Canis lupus CISD2, CDGSH iron sulfur domain 2

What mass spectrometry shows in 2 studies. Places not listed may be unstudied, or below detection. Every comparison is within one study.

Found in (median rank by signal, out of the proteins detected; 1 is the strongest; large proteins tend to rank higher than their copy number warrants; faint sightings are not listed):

  endothelial colony-forming cells | rank 2700 of 7200 (1 study)

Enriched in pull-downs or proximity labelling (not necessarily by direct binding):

  claudin 1 pull-down vs GFP alone — anti-GFP pull-downs from MDCK-C7 cells expressing tagged human claudins or GFP — 2.6× (n=4)
  claudin 18.1 pull-down vs GFP alone — anti-GFP pull-downs from MDCK-C7 cells expressing tagged human claudins or GFP — 2.8× (n=4)
  claudin 18.2 pull-down vs GFP alone — anti-GFP pull-downs from MDCK-C7 cells expressing tagged human claudins or GFP — 2.3× (n=4)
  claudin 2 pull-down vs GFP alone — anti-GFP pull-downs from MDCK-C7 cells expressing tagged human claudins or GFP — 2.9× (n=4)
  claudin 24 pull-down vs GFP alone — anti-GFP pull-downs from MDCK-C7 cells expressing tagged human claudins or GFP — 2.1× (n=4)